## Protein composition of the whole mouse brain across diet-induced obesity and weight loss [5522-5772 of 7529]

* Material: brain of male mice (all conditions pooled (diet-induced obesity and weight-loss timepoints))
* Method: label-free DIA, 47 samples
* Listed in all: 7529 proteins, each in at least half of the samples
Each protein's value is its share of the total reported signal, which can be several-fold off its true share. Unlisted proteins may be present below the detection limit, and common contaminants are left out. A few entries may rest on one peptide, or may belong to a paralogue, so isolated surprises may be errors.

* Ranbp6 Ran-binding protein 6; 6 ppm
* Pofut1 GDP-fucose protein O-fucosyltransferase 1; 6 ppm
* Sowaha Ankyrin repeat domain-containing protein SOWAHA; 6 ppm
* Abhd5 1-acylglycerol-3-phosphate O-acyltransferase ABHD5; 6 ppm
* Pawr PRKC apoptosis WT1 regulator protein; 6 ppm
* Dennd5b DENN domain-containing protein 5B; 6 ppm
* Vma12 Vacuolar ATPase assembly protein VMA12; 6 ppm, detected in 46 of 47
* Scgn Secretagogin; 6 ppm
* Pbxip1 Pre-B-cell leukemia transcription factor-interacting protein 1; 6 ppm
* Selenok Selenoprotein K; 6 ppm
* Klf13 Krueppel-like factor 13; 6 ppm
* Shisa9 Protein shisa-9; 6 ppm
* Cdh5 Cadherin-5; 6 ppm, detected in 45 of 47
* Mlip Muscular LMNA-interacting protein; 6 ppm
* Il16 Pro-interleukin-16; 6 ppm
* Mettl3 N(6)-adenosine-methyltransferase catalytic subunit METTL3; 6 ppm
* Zfpl1 Zinc finger protein-like 1; 6 ppm
* Zmiz1 Zinc finger MIZ domain-containing protein 1; 6 ppm
* Cntn6 Contactin-6; 6 ppm
* Nudt19 Acyl-coenzyme A diphosphatase NUDT19; 6 ppm
* Cdk13 Cyclin-dependent kinase 13; 6 ppm
* Bcap29 B-cell receptor-associated protein 29; 5.9 ppm
* Tubgcp4 Gamma-tubulin complex component 4; 5.9 ppm
* Taf6 Transcription initiation factor TFIID subunit 6; 5.9 ppm
* Cers2 Ceramide synthase 2; 5.9 ppm
* Triap1 TP53-regulated inhibitor of apoptosis 1; 5.9 ppm
* Ptpdc1 Protein tyrosine phosphatase domain-containing protein 1; 5.9 ppm
* Serpina1e Alpha-1-antitrypsin 1-5; 5.9 ppm, detected in 45 of 47
* Chml Rab proteins geranylgeranyltransferase component A 2; 5.9 ppm
* Las1l Ribosomal biogenesis protein LAS1L; 5.9 ppm
* Zmym2 Zinc finger MYM-type protein 2; 5.9 ppm
* Slc25a21 Mitochondrial 2-oxodicarboxylate carrier; 5.9 ppm
* Pcdhb6 Protocadherin beta-6; 5.9 ppm
* Brcc3dc Lys-63-specific deubiquitinase BRCC36-like; 5.9 ppm, detected in 40 of 47
* Lpcat3 Lysophospholipid acyltransferase 5; 5.9 ppm
* Stk4 Serine/threonine-protein kinase 4; 5.9 ppm
* Otulin Ubiquitin thioesterase otulin; 5.9 ppm
* Mrps11 Small ribosomal subunit protein uS11m; 5.9 ppm
* Lingo3 Leucine-rich repeat and immunoglobulin-like domain-containing nogo receptor-interacting protein 3; 5.9 ppm
* Saysd1 SAYSvFN domain-containing protein 1; 5.9 ppm
* Slc33a1 Acetyl-coenzyme A transporter 1; 5.9 ppm
* Chrm3 Muscarinic acetylcholine receptor M3; 5.9 ppm
* Nacad NAC-alpha domain-containing protein 1; 5.8 ppm
* Map3k7 Mitogen-activated protein kinase kinase kinase 7; 5.8 ppm
* Sgpp1 Sphingosine-1-phosphate phosphatase 1; 5.8 ppm
* Pum2 Pumilio homolog 2; 5.8 ppm
* Lmf1 Lipase maturation factor 1; 5.8 ppm
* Tenm3 Teneurin-3; 5.8 ppm
* Lrfn5 Leucine-rich repeat and fibronectin type-III domain-containing protein 5; 5.8 ppm
* Sec14l1 SEC14-like protein 1; 5.8 ppm
* Sybu Syntabulin; 5.8 ppm
* Shc3 SHC-transforming protein 3; 5.8 ppm
* Cbln2 Cerebellin-2; 5.8 ppm
* Plcd3 1-phosphatidylinositol 4,5-bisphosphate phosphodiesterase delta-3; 5.8 ppm
* Tcf25 Ribosome quality control complex subunit TCF25; 5.8 ppm
* Tfb1m Dimethyladenosine transferase 1, mitochondrial; 5.8 ppm
* Irf2bp2 Interferon regulatory factor 2-binding protein 2; 5.8 ppm
* Mpv17 Mitochondrial inner membrane protein Mpv17; 5.8 ppm
* Matn4 Matrilin-4; 5.8 ppm
* Gh1 Somatotropin; 5.8 ppm
* Pxk PX domain-containing protein kinase-like protein; 5.8 ppm
* Cpq Carboxypeptidase Q; 5.8 ppm
* Cwc27 Spliceosome-associated protein CWC27 homolog; 5.8 ppm
* Hp Haptoglobin; 5.8 ppm, detected in 46 of 47
* Rapgef5 Rap guanine nucleotide exchange factor 5; 5.8 ppm
* Tulp3 Tubby-related protein 3; 5.8 ppm
* Arhgef10l Rho guanine nucleotide exchange factor 10-like protein; 5.8 ppm
* Lrrk2 Leucine-rich repeat serine/threonine-protein kinase 2; 5.8 ppm
* Nup85 Nuclear pore complex protein Nup85; 5.8 ppm
* Cox7a1 Cytochrome c oxidase subunit 7A1, mitochondrial; 5.8 ppm
* Nudt8 Mitochondrial coenzyme A diphosphatase NUDT8; 5.8 ppm
* Map4k5 Mitogen-activated protein kinase kinase kinase kinase 5; 5.8 ppm
* Gpalpp1 GPALPP motifs-containing protein 1; 5.8 ppm
* IntS13 Integrator complex subunit 13; 5.8 ppm
* Gpr162 Probable G-protein coupled receptor 162; 5.8 ppm
* Frg1 Protein FRG1; 5.8 ppm
* Grb10 Growth factor receptor-bound protein 10; 5.8 ppm
* Nrp1 Neuropilin-1; 5.7 ppm
* Ube2g1 Ubiquitin-conjugating enzyme E2 G1; 5.7 ppm
* Rnf25 E3 ubiquitin-protein ligase RNF25; 5.7 ppm
* Rwdd2a RWD domain-containing protein 2A; 5.7 ppm
* Rela Transcription factor p65; 5.7 ppm
* Tmem260 Protein O-mannosyl-transferase TMEM260; 5.7 ppm
* Pak1ip1 p21-activated protein kinase-interacting protein 1; 5.7 ppm
* Lurap1 Leucine rich adaptor protein 1; 5.7 ppm, detected in 37 of 47
* Tsen15 tRNA-splicing endonuclease subunit Sen15; 5.7 ppm
* Bgn Biglycan; 5.7 ppm
* Lias Lipoyl synthase, mitochondrial; 5.7 ppm
* Prpf38b Pre-mRNA-splicing factor 38B; 5.7 ppm
* Mgat5 Alpha-1,6-mannosylglycoprotein 6-beta-N-acetylglucosaminyltransferase A; 5.7 ppm
* Lrrc8b Volume-regulated anion channel subunit LRRC8B; 5.7 ppm
* Stx17 Syntaxin-17; 5.7 ppm
* Kmt2d Histone-lysine N-methyltransferase 2D; 5.7 ppm
* Esam Endothelial cell-selective adhesion molecule; 5.7 ppm
* Ttc27 Tetratricopeptide repeat protein 27; 5.7 ppm
* Wdr59 GATOR2 complex protein WDR59; 5.7 ppm
* Antkmt Adenine nucleotide translocase lysine N-methyltransferase; 5.7 ppm
* Arhgap25 Rho GTPase-activating protein 25; 5.7 ppm
* Zc3h18 Zinc finger CCCH domain-containing protein 18; 5.7 ppm
* Crybb1 Beta-crystallin B1; 5.7 ppm
* Dhx57 Putative ATP-dependent RNA helicase DHX57; 5.7 ppm
* Egr3 Early growth response protein 3; 5.7 ppm
* Prorsd1 Prolyl-tRNA synthetase associated domain-containing protein 1; 5.7 ppm
* Nsg2 Neuronal vesicle trafficking-associated protein 2; 5.6 ppm
* Slc14a1 Urea transporter 1; 5.6 ppm
* Unc13c Protein unc-13 homolog C; 5.6 ppm
* Slitrk3 SLIT and NTRK-like protein 3; 5.6 ppm
* Bccip BRCA2 and CDKN1A-interacting protein; 5.6 ppm
* Phospho2 Pyridoxal phosphate phosphatase PHOSPHO2; 5.6 ppm, detected in 41 of 47
* Nkrf NF-kappa-B-repressing factor; 5.6 ppm
* Myo5b Unconventional myosin-Vb; 5.6 ppm
* Slc41a3 Solute carrier family 41 member 3; 5.6 ppm
* Abca7 ATP-binding cassette sub-family A member 7; 5.6 ppm
* Ddx25 ATP-dependent RNA helicase DDX25; 5.6 ppm
* H2-Q10 H-2 class I histocompatibility antigen, Q10 alpha chain; 5.6 ppm, detected in 41 of 47
* Ddn Dendrin; 5.6 ppm
* Aaas Aladin; 5.6 ppm
* Supt6h Transcription elongation factor SPT6; 5.6 ppm
* Cav2 Caveolin-2; 5.6 ppm
* Zfyve27 Protrudin; 5.6 ppm
* Snx29 Sorting nexin-29; 5.6 ppm
* Agt Angiotensinogen; 5.6 ppm
* Scd2 Stearoyl-CoA desaturase 2; 5.6 ppm
* Ergic3 Endoplasmic reticulum-Golgi intermediate compartment protein 3; 5.6 ppm
* Isy1 Pre-mRNA-splicing factor ISY1 homolog; 5.6 ppm
* Yeats4 YEATS domain-containing protein 4; 5.6 ppm
* Man2a2 Alpha-mannosidase 2x; 5.6 ppm
* Ankrd13a Ankyrin repeat domain-containing protein 13A; 5.6 ppm
* Dtd2 D-aminoacyl-tRNA deacylase 2; 5.6 ppm
* Brpf1 Peregrin; 5.6 ppm
* Nmd3 60S ribosomal export protein NMD3; 5.6 ppm
* Lrrc14 Leucine-rich repeat-containing protein 14; 5.5 ppm
* Gatc Glutamyl-tRNA(Gln) amidotransferase subunit C, mitochondrial; 5.5 ppm
* Rpe Ribulose-phosphate 3-epimerase; 5.5 ppm
* Dop1b Protein DOP1B; 5.5 ppm
* Myh1 Myosin-1; 5.5 ppm, detected in 46 of 47
* Efnb1 Ephrin-B1; 5.5 ppm
* Tmem178a Transmembrane protein 178A; 5.5 ppm
* Skint5 Selection and upkeep of intraepithelial T-cells protein 5; 5.5 ppm, detected in 46 of 47
* Ssbp2 Single-stranded DNA-binding protein 2; 5.5 ppm
* Prmt3 Protein arginine N-methyltransferase 3; 5.5 ppm
* Alg9 Alpha-1,2-mannosyltransferase ALG9; 5.5 ppm
* Map2k5 Dual specificity mitogen-activated protein kinase kinase 5; 5.5 ppm
* Nfic Nuclear factor 1 C-type; 5.5 ppm
* Sesn3 Sestrin-3; 5.5 ppm, detected in 45 of 47
* Cdh20 Cadherin-20; 5.5 ppm
* Gfod2 Glucose-fructose oxidoreductase domain-containing protein 2; 5.5 ppm
* Akap9 A-kinase anchor protein 9; 5.5 ppm
* Syndig1 Synapse differentiation-inducing gene protein 1; 5.5 ppm, detected in 41 of 47
* Kdm6a Lysine-specific demethylase 6A; 5.5 ppm
* Vrk1 Serine/threonine-protein kinase VRK1; 5.5 ppm
* Dnmt3c DNA (cytosine-5)-methyltransferase 3C; 5.5 ppm
* Acot8 Acyl-coenzyme A thioesterase 8; 5.5 ppm
* Bcar3 Breast cancer anti-estrogen resistance protein 3 homolog; 5.5 ppm, detected in 37 of 47
* Cerk Ceramide kinase; 5.5 ppm
* Ptbp3 Polypyrimidine tract-binding protein 3; 5.5 ppm
* Meis2/Meis1 Homeobox protein Meis2; 5.5 ppm, detected in 45 of 47
* Cacng3 Voltage-dependent calcium channel gamma-3 subunit; 5.5 ppm
* Cacng5 Voltage-dependent calcium channel gamma-5 subunit; 5.5 ppm
* Mib1 E3 ubiquitin-protein ligase MIB1; 5.5 ppm
* Znf385a Zinc finger protein 385A; 5.5 ppm
* Igsf1 Immunoglobulin superfamily member 1; 5.4 ppm
* Chd6 Chromodomain-helicase-DNA-binding protein 6; 5.4 ppm
* Gas2 Growth arrest-specific protein 2; 5.4 ppm
* Sergef Secretion-regulating guanine nucleotide exchange factor; 5.4 ppm, detected in 44 of 47
* Exosc6 Exosome complex component MTR3; 5.4 ppm
* Snx19 Sorting nexin-19; 5.4 ppm
* Nipal4 Magnesium transporter NIPA4; 5.4 ppm
* Tpcn1 Two pore calcium channel protein 1; 5.4 ppm
* Abcb6 ATP-binding cassette sub-family B member 6; 5.4 ppm
* Gab2 GRB2-associated-binding protein 2; 5.4 ppm
* Cox15 Heme A synthase COX15; 5.4 ppm
* Zmat4 Zinc finger matrin-type protein 4; 5.4 ppm
* Otud4 OTU domain-containing protein 4; 5.4 ppm
* Hsd17b7 3-keto-steroid reductase/17-beta-hydroxysteroid dehydrogenase 7; 5.4 ppm
* Ctr9 RNA polymerase-associated protein CTR9 homolog; 5.4 ppm
* Mef2d Myocyte-specific enhancer factor 2D; 5.4 ppm
* Dact3 Dapper homolog 3; 5.4 ppm
* Crnkl1 Crooked neck-like protein 1; 5.4 ppm
* Vwf von Willebrand factor; 5.4 ppm
* Dkk3 Dickkopf-related protein 3; 5.4 ppm
* Rmdn2 Regulator of microtubule dynamics protein 2; 5.4 ppm, detected in 42 of 47
* Lingo2 Leucine-rich repeat and immunoglobulin-like domain-containing nogo receptor-interacting protein 2; 5.4 ppm
* Fbxw11 F-box/WD repeat-containing protein 11; 5.4 ppm
* Fads6 Fatty acid desaturase 6; 5.4 ppm
* Aldh1l2 Mitochondrial 10-formyltetrahydrofolate dehydrogenase; 5.4 ppm
* Wdr43 WD repeat-containing protein 43; 5.4 ppm
* Bid BH3-interacting domain death agonist; 5.4 ppm
* Guf1 Translation factor Guf1, mitochondrial; 5.4 ppm
* Tab3 TGF-beta-activated kinase 1 and MAP3K7-binding protein 3; 5.4 ppm
* Cybc1 Cytochrome b-245 chaperone 1; 5.4 ppm
* Arb2a Cotranscriptional regulator ARB2A; 5.4 ppm
* Helz Probable helicase with zinc finger domain; 5.4 ppm
* Med24 Mediator of RNA polymerase II transcription subunit 24; 5.4 ppm
* Kat7 Histone acetyltransferase KAT7; 5.4 ppm
* Tmem229a Transmembrane protein 229A; 5.4 ppm
* Mrpl20 Large ribosomal subunit protein bL20m; 5.3 ppm
* Cfap298 Cilia- and flagella-associated protein 298; 5.3 ppm
* Itga3 Integrin alpha-3; 5.3 ppm
* Vstm2a V-set and transmembrane domain-containing protein 2A; 5.3 ppm
* Ythdc1 YTH domain-containing protein 1; 5.3 ppm
* Mto1 5-taurinomethyluridine-[tRNA] synthase subunit MTO1, mitochondrial; 5.3 ppm
* Reep3 Receptor expression-enhancing protein 3; 5.3 ppm, detected in 39 of 47
* Rgs19 Regulator of G-protein signaling 19; 5.3 ppm, detected in 46 of 47
* Prom1 Prominin-1; 5.3 ppm
* Mboat2 Membrane-bound glycerophospholipid O-acyltransferase 2; 5.3 ppm
* Dph6 Diphthine--ammonia ligase; 5.3 ppm
* Ppp4r3a Serine/threonine-protein phosphatase 4 regulatory subunit 3A; 5.3 ppm
* Nelfa Negative elongation factor A; 5.3 ppm
* Stat6 Signal transducer and transcription activator 6; 5.3 ppm
* Tle3 Transducin-like enhancer protein 3; 5.3 ppm
* Anapc7 Anaphase-promoting complex subunit 7; 5.3 ppm
* Daglb Diacylglycerol lipase-beta; 5.3 ppm
* Gpsm2 G-protein-signaling modulator 2; 5.3 ppm, detected in 41 of 47
* Fstl1 Follistatin-related protein 1; 5.3 ppm
* Tp53bp2 Apoptosis-stimulating of p53 protein 2; 5.2 ppm
* Atxn3 Ataxin-3; 5.2 ppm
* Chac2 Putative glutathione-specific gamma-glutamylcyclotransferase 2; 5.2 ppm
* Nmnat3 Nicotinamide/nicotinic acid mononucleotide adenylyltransferase 3; 5.2 ppm
* Mrpl51 Large ribosomal subunit protein mL51; 5.2 ppm, detected in 45 of 47
* Rpp30 Ribonuclease P protein subunit p30; 5.2 ppm
* Sdf2 Stromal cell-derived factor 2; 5.2 ppm
* Ldb3 LIM domain-binding protein 3; 5.2 ppm
* Q9CWU4 UPF0690 protein C1orf52 homolog; 5.2 ppm
* Atxn1 Ataxin-1; 5.2 ppm
* Zc3h4 Zinc finger CCCH domain-containing protein 4; 5.2 ppm
* Tmeff1 Tomoregulin-1; 5.2 ppm
* Tdrd3 Tudor domain-containing protein 3; 5.2 ppm
* Dcun1d5 DCN1-like protein 5; 5.2 ppm
* Dcn Decorin; 5.2 ppm
* Pdlim3 PDZ and LIM domain protein 3; 5.2 ppm
* Anxa1 Annexin A1; 5.2 ppm
* Sh3rf1 E3 ubiquitin-protein ligase SH3RF1; 5.2 ppm
* Smpdl3b Acid sphingomyelinase-like phosphodiesterase 3b; 5.2 ppm
* Cdh8 Cadherin-8; 5.2 ppm
* Rnaset2a/Rnaset2b Ribonuclease T2-A; 5.2 ppm
* Slco1c1 Solute carrier organic anion transporter family member 1C1; 5.2 ppm
* Tmem38a Trimeric intracellular cation channel type A; 5.2 ppm
* Yipf6 Protein YIPF6; 5.2 ppm
* Nol9 Polynucleotide 5'-hydroxyl-kinase NOL9; 5.2 ppm
* Cep97 Centrosomal protein of 97 kDa; 5.1 ppm
* Mrpl35 Large ribosomal subunit protein bL35m; 5.1 ppm
* Stk26 Serine/threonine-protein kinase 26; 5.1 ppm
* Rprd2 Regulation of nuclear pre-mRNA domain-containing protein 2; 5.1 ppm
* Ephb3 Ephrin type-B receptor 3; 5.1 ppm
* Dnajc2 DnaJ homolog subfamily C member 2; 5.1 ppm
* Arhgap20 Rho GTPase-activating protein 20; 5.1 ppm
* Hexd Hexosaminidase D; 5.1 ppm, detected in 41 of 47
* Sun1 SUN domain-containing protein 1; 5.1 ppm
* Trmt5 tRNA (guanine(37)-N(1))-methyltransferase; 5.1 ppm
* Mib2 E3 ubiquitin-protein ligase MIB2; 5.1 ppm